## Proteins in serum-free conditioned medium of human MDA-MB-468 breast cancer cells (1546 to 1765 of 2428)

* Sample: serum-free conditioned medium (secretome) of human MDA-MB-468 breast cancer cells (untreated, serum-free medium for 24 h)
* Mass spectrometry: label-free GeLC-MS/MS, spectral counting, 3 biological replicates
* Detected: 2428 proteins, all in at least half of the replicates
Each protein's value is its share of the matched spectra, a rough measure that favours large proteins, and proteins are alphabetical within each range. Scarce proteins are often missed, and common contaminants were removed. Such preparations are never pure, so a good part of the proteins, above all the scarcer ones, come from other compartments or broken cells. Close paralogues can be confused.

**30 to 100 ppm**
AACS (Acetoacetyl-CoA synthetase): usual location: cytoplasm and cytosol; AAMDC (Mth938 domain-containing protein): usual location: cytoplasm; AAMP (Angio-associated migratory cell protein): usual location: cell membrane and cytoplasm; AARSD1 (Alanyl-tRNA editing protein Aarsd1): usual location: cytoplasm; ABCF2 (ATP-binding cassette sub-family F member 2); ACIN1 (Apoptotic chromatin condensation inducer in the nucleus): usual location: nucleus and nucleoplasm; ACOX3 (Peroxisomal acyl-coenzyme A oxidase 3): usual location: peroxisome; ADA (Adenosine deaminase): usual location: cell membrane and cell junction; ADAM15 (Disintegrin and metalloproteinase domain-containing protein 15): usual location: endomembrane system and cell junction; AGO1/AGO4 (Protein argonaute-1): usual location: cytoplasm and p-body; AMPD2 (AMP deaminase 2); AP1S1 (AP-1 complex subunit sigma-1A): usual location: Golgi and cytoplasmic vesicle membrane; AP2S1 (AP-2 complex subunit sigma): usual location: cell membrane and membrane.
AP3B1/AP3B2 (AP-3 complex subunit beta-1): usual location: cytoplasmic vesicle and clathrin-coated vesicle membrane; APPL1 (DCC-interacting protein 13-alpha): usual location: early endosome membrane and nucleus; ART3 (Ecto-ADP-ribosyltransferase 3): usual location: cell membrane; ASL (Argininosuccinate lyase); ATF6 (Cyclic AMP-dependent transcription factor ATF-6 alpha): usual location: endoplasmic reticulum and Golgi; ATP5F1A (ATP synthase F(1) complex subunit alpha, mitochondrial): usual location: mitochondrion and cell membrane; ATP6V1E1/ATP6V1E2 (V-type proton ATPase subunit E 1): usual location: apical cell membrane and cytoplasmic vesicle; BABAM2 (BRISC and BRCA1-A complex member 2): usual location: cytoplasm and nucleus; BAG2 (BAG family molecular chaperone regulator 2); BAX (Apoptosis regulator BAX): usual location: mitochondrion and cytoplasm; CA9 (Carbonic anhydrase 9): usual location: nucleus and nucleolus; CCAR1 (Cell division cycle and apoptosis regulator protein 1): usual location: cytoplasm and perinuclear region; CD63 (CD63 antigen): usual location: cell membrane and lysosome.
CDK5RAP3 (CDK5 regulatory subunit-associated protein 3): usual location: endoplasmic reticulum and cytoplasm; CEACAM1/CEACAM8 (Cell adhesion molecule CEACAM1): usual location: cell membrane and lateral cell membrane; CHERP (Calcium homeostasis endoplasmic reticulum protein): usual location: cytoplasm and perinuclear region; CHMP2A (Charged multivesicular body protein 2a): usual location: late endosome membrane and nucleus; CHST11 (Carbohydrate sulfotransferase 11): usual location: Golgi; CHST14 (Carbohydrate sulfotransferase 14): usual location: Golgi; CLEC3B (Tetranectin): usual location: secreted; CLTA (Clathrin light chain A): usual location: cytoplasmic vesicle membrane and membrane; CNOT9 (CCR4-NOT transcription complex subunit 9): usual location: nucleus and cytoplasm; COL4A2 (Collagen alpha-2(IV) chain): usual location: secreted and extracellular space; COPG2 (Coatomer subunit gamma-2): usual location: cytoplasm and cytosol; COPS7A (COP9 signalosome complex subunit 7a): usual location: cytoplasm and nucleus; CORO1A (Coronin-1A): usual location: cytoplasm and cytoskeleton.
CPD (Carboxypeptidase D): usual location: cell membrane; CPE (Carboxypeptidase E): usual location: cytoplasmic vesicle and secretory vesicle; CROCC/CROCCP3 (Rootletin): usual location: cytoplasm and cytoskeleton; CRYZL1 (Quinone oxidoreductase-like protein 1): usual location: early endosome; CTBP1 (C-terminal-binding protein 1): usual location: cytoplasm and nucleus; CTBS (Di-N-acetylchitobiase): usual location: lysosome; CUTC (Copper homeostasis protein cutC homolog): usual location: cytoplasm and nucleus; CXCL8 (Interleukin-8): usual location: secreted; DCTN3 (Dynactin subunit 3): usual location: cytoplasm and cytoskeleton; DCTPP1 (dCTP pyrophosphatase 1): usual location: mitochondrion and nucleus; DDX23 (Probable ATP-dependent RNA helicase DDX23): usual location: nucleus and chromosome; DEK (Protein DEK): usual location: nucleus; DENR (Density-regulated protein): usual location: cytoplasm.
DNAJA1 (DnaJ homolog subfamily A member 1): usual location: membrane and cytoplasm; DNAJB1 (DnaJ homolog subfamily B member 1): usual location: cytoplasm and nucleus; DNAJC8 (DnaJ homolog subfamily C member 8): usual location: nucleus; DPP9 (Dipeptidyl peptidase 9): usual location: cytoplasm and cytosol; DRAP1 (Dr1-associated corepressor): usual location: nucleus; DYNC1LI1 (Cytoplasmic dynein 1 light intermediate chain 1): usual location: cytoplasm and chromosome; ECE1 (Endothelin-converting enzyme 1): usual location: cell membrane; EDIL3 (EGF-like repeat and discoidin I-like domain-containing protein 3): usual location: secreted; EFNB1 (Ephrin-B1): usual location: cell membrane and membrane raft; EIF1/EIF1B (Eukaryotic translation initiation factor 1): usual location: cytoplasm; EIF3K (Eukaryotic translation initiation factor 3 subunit K): usual location: nucleus and cytoplasm; EIF4E (Eukaryotic translation initiation factor 4E): usual location: cytoplasm and p-body; EPHA2/EPHA8 (Ephrin type-A receptor 2): usual location: cell membrane and cell projection.
ERO1A (ERO1-like protein alpha): usual location: endoplasmic reticulum and Golgi; ESYT1 (Extended synaptotagmin-1): usual location: endoplasmic reticulum and cell membrane; EXOSC7 (Exosome complex component RRP42): usual location: nucleus and nucleolus; FABP5 (Fatty acid-binding protein 5): usual location: cytoplasm and nucleus; FAM98A (Protein FAM98A); FBLN2 (Fibulin-2): usual location: secreted and extracellular space; FGFR1 (Fibroblast growth factor receptor 1): usual location: cell membrane and nucleus; FLOT2 (Flotillin-2): usual location: cell membrane and membrane; FNTA (Protein farnesyltransferase/geranylgeranyltransferase type-1 subunit alpha); FRAS1 (Extracellular matrix organizing protein FRAS1): usual location: cell membrane; G3BP2 (Ras GTPase-activating protein-binding protein 2): usual location: cytoplasm and stress granule; GALNT3 (Polypeptide N-acetylgalactosaminyltransferase 3): usual location: Golgi; GAN (Gigaxonin): usual location: cytoplasm and cytoskeleton.
GGPS1 (Geranylgeranyl pyrophosphate synthase): usual location: cytoplasm and perinuclear region; GLB1 (Beta-galactosidase): usual location: lysosome and cytoplasm; GNAO1 (Guanine nucleotide-binding protein G(o) subunit alpha): usual location: cell membrane and membrane; GNL1 (Guanine nucleotide-binding protein-like 1); GNPNAT1 (Glucosamine 6-phosphate N-acetyltransferase): usual location: Golgi and endosome membrane; GPX4 (Phospholipid hydroperoxide glutathione peroxidase GPX4): usual location: mitochondrion and cytoplasm; GRPEL1 (GrpE protein homolog 1, mitochondrial): usual location: mitochondrion; GYS1 (Glycogen [starch] synthase, muscle); HDLBP (Vigilin): usual location: cytoplasm and nucleus; HGS (Hepatocyte growth factor-regulated tyrosine kinase substrate): usual location: cytoplasm and early endosome membrane; HIBADH (3-hydroxyisobutyrate dehydrogenase, mitochondrial): usual location: mitochondrion; HLA-H/HLA-G/HLA-F/… (Putative HLA class I histocompatibility antigen, alpha chain H): usual location: cell membrane; HOMER3/HOMER1 (Homer protein homolog 3): usual location: cytoplasm and postsynaptic density.
HS6ST1 (Heparan-sulfate 6-O-sulfotransferase 1): usual location: membrane; HSPA2 (Heat shock-related 70 kDa protein 2): usual location: cytoplasm and cytoskeleton; HTATSF1 (17S U2 SnRNP complex component HTATSF1): usual location: nucleus and chromosome; IFITM3/IFITM1/IFITM2 (Interferon-induced transmembrane protein 3): usual location: cell membrane and late endosome membrane; KDM1A (Lysine-specific histone demethylase 1A): usual location: nucleus and chromosome; KIRREL1 (Kin of IRRE-like protein 1): usual location: cell membrane; LACTB2 (Endoribonuclease LACTB2): usual location: mitochondrion; LAGE3 (EKC/KEOPS complex subunit LAGE3): usual location: cytoplasm and nucleus; LANCL1 (Glutathione S-transferase LANCL1): usual location: cytoplasm and cell membrane; LARP1/LARP1B (La-related protein 1): usual location: cytoplasm and cytoplasmic granule; LLGL2 (LLGL scribble cell polarity complex component 2): usual location: cytoplasm; LRP6 (Low-density lipoprotein receptor-related protein 6): usual location: cell membrane and endoplasmic reticulum; LSM6 (U6 snRNA-associated Sm-like protein LSm6): usual location: cytoplasm and nucleus.
LSM8 (U6 snRNA-associated Sm-like protein LSm8): usual location: nucleus; LY6D (Lymphocyte antigen 6D): usual location: cell membrane; MANF (Mesencephalic astrocyte-derived neurotrophic factor): usual location: secreted and endoplasmic reticulum; MAP4K4 (Mitogen-activated protein kinase kinase kinase kinase 4): usual location: cytoplasm; MAPK13 (Mitogen-activated protein kinase 13); MGAT5/CCDC126 (Alpha-1,6-mannosylglycoprotein 6-beta-N-acetylglucosaminyltransferase A): usual location: Golgi and secreted; MME (Neprilysin): usual location: cell membrane; MVB12A (Multivesicular body subunit 12A): usual location: cytoplasm and nucleus; MYDGF (Myeloid-derived growth factor): usual location: secreted and endoplasmic reticulum; NADSYN1 (Glutamine-dependent NAD(+) synthetase); NAGA (Alpha-N-acetylgalactosaminidase): usual location: lysosome; NAPG (Gamma-soluble NSF attachment protein): usual location: membrane and Golgi; NAXD (ATP-dependent (S)-NAD(P)H-hydrate dehydratase): usual location: mitochondrion.
NCBP1 (Nuclear cap-binding protein subunit 1): usual location: nucleus and cytoplasm; NEDD4 (E3 ubiquitin-protein ligase NEDD4): usual location: cytoplasm and nucleus; NEDD4L (E3 ubiquitin-protein ligase NEDD4-like): usual location: cytoplasm and Golgi; NUCKS1 (Nuclear ubiquitous casein and cyclin-dependent kinase substrate 1): usual location: nucleus and chromosome; PAAF1 (Proteasomal ATPase-associated factor 1); PABPN1/BCL2L2/PABPN1L (Polyadenylate-binding protein 2): usual location: nucleus and cytoplasm; PDAP1 (28 kDa heat- and acid-stable phosphoprotein); PDCD10 (Programmed cell death protein 10): usual location: cytoplasm and Golgi; PDGFA (Platelet-derived growth factor subunit A): usual location: secreted; PDGFB (Platelet-derived growth factor subunit B): usual location: secreted; PDLIM1 (PDZ and LIM domain protein 1): usual location: cytoplasm and cytoskeleton; PDLIM7 (PDZ and LIM domain protein 7): usual location: cytoplasm and cytoskeleton; PDS5A (Sister chromatid cohesion protein PDS5 homolog A): usual location: nucleus.
PGRMC1 (Membrane-associated progesterone receptor component 1): usual location: microsome membrane and smooth endoplasmic reticulum membrane; PICALM/SNAP91 (Phosphatidylinositol-binding clathrin assembly protein): usual location: cell membrane and membrane; PLXNB1 (Plexin-B1): usual location: cell membrane and secreted; POLR2H (DNA-directed RNA polymerases I, II, and III subunit RPABC3): usual location: nucleus and nucleolus; POSTN (Periostin): usual location: Golgi and secreted; PPIH (Peptidyl-prolyl cis-trans isomerase H): usual location: nucleus and cytoplasm; PPP4R2 (Serine/threonine-protein phosphatase 4 regulatory subunit 2): usual location: cytoplasm and cytoskeleton; PRPSAP1 (Phosphoribosyl pyrophosphate synthase-associated protein 1); PRSS8 (Prostasin): usual location: cell membrane and secreted; PSMB9 (Proteasome subunit beta type-9): usual location: cytoplasm and nucleus; PSME4 (Proteasome activator complex subunit 4): usual location: cytoplasm and cytosol; PSMG1 (Proteasome assembly chaperone 1): usual location: cytoplasm and endoplasmic reticulum; PSMG3 (Proteasome assembly chaperone 3).
PTGR1 (Prostaglandin reductase 1): usual location: cytoplasm; PTGR2 (Prostaglandin reductase 2): usual location: cytoplasm; PTPN11 (Tyrosine-protein phosphatase non-receptor type 11): usual location: cytoplasm and nucleus; PYCARD (Apoptosis-associated speck-like protein containing a CARD): usual location: cytoplasm and inflammasome; QNG1 (Queuosine 5'-phosphate N-glycosylase/hydrolase); QTRT1 (Queuine tRNA-ribosyltransferase catalytic subunit 1): usual location: cytoplasm and mitochondrion; RAB14 (Ras-related protein Rab-14): usual location: recycling endosome and early endosome membrane; RAB21 (Ras-related protein Rab-21): usual location: endoplasmic reticulum and Golgi; RAB8A (Ras-related protein Rab-8A): usual location: cell membrane and Golgi; RABEP2 (Rab GTPase-binding effector protein 2): usual location: cytoplasm and early endosome; RANBP9 (Ran-binding protein 9): usual location: cytoplasm and nucleus; RBBP5 (Retinoblastoma-binding protein 5): usual location: nucleus; RBM12 (RNA-binding protein 12): usual location: nucleus.
RBM25 (RNA-binding protein 25): usual location: nucleus and cytoplasm; RBM4 (RNA-binding protein 4): usual location: nucleus and nucleolus; RIC8A (Chaperone Ric-8A): usual location: cytoplasm and cell cortex; RNPS1 (RNA-binding protein with serine-rich domain 1): usual location: nucleus and cytoplasm; RPL17 (Large ribosomal subunit protein uL22): usual location: cytoplasm; RPL28 (Large ribosomal subunit protein eL28): usual location: cytoplasm; RPL32 (Large ribosomal subunit protein eL32): usual location: cytoplasm; RPS14 (Small ribosomal subunit protein uS11): usual location: cytoplasm and nucleus; RPS17 (Small ribosomal subunit protein eS17): usual location: cytoplasm and nucleus; RPS5 (Small ribosomal subunit protein uS7): usual location: cytoplasm and nucleus; RRAGC/RRAGD (Ras-related GTP-binding protein C): usual location: cytoplasm and nucleus; RRM2/RRM2B (Ribonucleoside-diphosphate reductase subunit M2): usual location: cytoplasm and nucleus; RTN4RL2 (Reticulon-4 receptor-like 2): usual location: cell membrane and membrane raft.
SARNP (SAP domain-containing ribonucleoprotein): usual location: nucleus; SART1 (U4/U6.U5 tri-snRNP-associated protein 1): usual location: nucleus; SCAMP3 (Secretory carrier-associated membrane protein 3): usual location: membrane; SDHA (Succinate dehydrogenase [ubiquinone] flavoprotein subunit, mitochondrial): usual location: mitochondrion; SEC22B (Vesicle-trafficking protein SEC22b): usual location: endoplasmic reticulum and Golgi; SEH1L (Nucleoporin SEH1): usual location: chromosome and centromere; SEPTIN10 (Septin-10): usual location: cytoplasm and cytoskeleton; SEPTIN8 (Septin-8): usual location: cytoplasm and cytoskeleton; SERPING1 (Plasma protease C1 inhibitor): usual location: secreted; SF3B6 (Splicing factor 3B subunit 6): usual location: nucleus; SIAE (Sialate O-acetylesterase): usual location: lysosome and cytoplasm; SLC44A1 (Choline transporter-like protein 1): usual location: cell membrane and mitochondrion; SLC7A5/SLC7A7 (Large neutral amino acids transporter small subunit 1): usual location: apical cell membrane and cell membrane.
SMARCA5 (SWI/SNF-related matrix-associated actin-dependent regulator of chromatin subfamily A member 5): usual location: nucleus and chromosome; SMARCE1 (SWI/SNF-related matrix-associated actin-dependent regulator of chromatin subfamily E member 1): usual location: nucleus; SNRNP40 (U5 small nuclear ribonucleoprotein 40 kDa protein): usual location: nucleus; SNRPD1 (Small nuclear ribonucleoprotein Sm D1): usual location: cytoplasm and cytosol; SNRPF (Small nuclear ribonucleoprotein F): usual location: cytoplasm and cytosol; SNX1 (Sorting nexin-1): usual location: endosome membrane and Golgi; SNX3 (Sorting nexin-3): usual location: early endosome and cytoplasmic vesicle; SRRM1 (Serine/arginine repetitive matrix protein 1): usual location: nucleus; ST3GAL4 (CMP-N-acetylneuraminate-beta-galactosamide-alpha-2,3-sialyltransferase 4): usual location: Golgi and secreted; STAM2 (Signal transducing adapter molecule 2): usual location: cytoplasm and early endosome membrane; STRN (Striatin): usual location: cytoplasm and membrane; STXBP2 (Syntaxin-binding protein 2); STXBP3 (Syntaxin-binding protein 3): usual location: cytoplasm and cytosol.
SWAP70 (Switch-associated protein 70): usual location: cytoplasm and cell membrane; SYNE1 (Nesprin-1): usual location: nucleus and cytoplasm; TBL3 (Transducin beta-like protein 3): usual location: nucleus and nucleolus; TCEA1/TCEA2 (Transcription elongation factor A protein 1): usual location: nucleus; TCN2 (Transcobalamin-2): usual location: secreted; TJP2 (Tight junction protein 2): usual location: cell junction and adherens junction; TMOD3 (Tropomodulin-3): usual location: cytoplasm and cytoskeleton; TMSB4X (Thymosin beta-4): usual location: cytoplasm and cytoskeleton; TOP2A (DNA topoisomerase 2-alpha): usual location: cytoplasm and nucleus; TRA2A (Transformer-2 protein homolog alpha): usual location: nucleus; TRIP11 (Thyroid receptor-interacting protein 11): usual location: Golgi and cytoplasm; TRMT112 (Multifunctional methyltransferase subunit TRM112-like protein): usual location: nucleus and nucleoplasm; TSTD1 (Thiosulfate:glutathione sulfurtransferase): usual location: cytoplasm and perinuclear region.
TTC38 (Tetratricopeptide repeat protein 38); TTYH3 (Protein tweety homolog 3): usual location: cell membrane; TUBB2A (Tubulin beta-2A chain): usual location: cytoplasm and cytoskeleton; TUBB8 (Tubulin beta-8 chain): usual location: cytoplasm and cytoskeleton; TWSG1 (Twisted gastrulation protein homolog 1): usual location: secreted; TXNL4A (Thioredoxin-like protein 4A): usual location: nucleus; TYK2 (Non-receptor tyrosine-protein kinase TYK2); U2SURP (U2 snRNP-associated SURP motif-containing protein): usual location: nucleus; UPF3B (Regulator of nonsense transcripts 3B): usual location: nucleus and cytoplasm; VPS26B (Vacuolar protein sorting-associated protein 26B): usual location: cytoplasm and membrane; WASF2 (Actin-binding protein WASF2): usual location: cytoplasm and cytoskeleton; WDR48 (WD repeat-containing protein 48): usual location: nucleus and cytoplasm.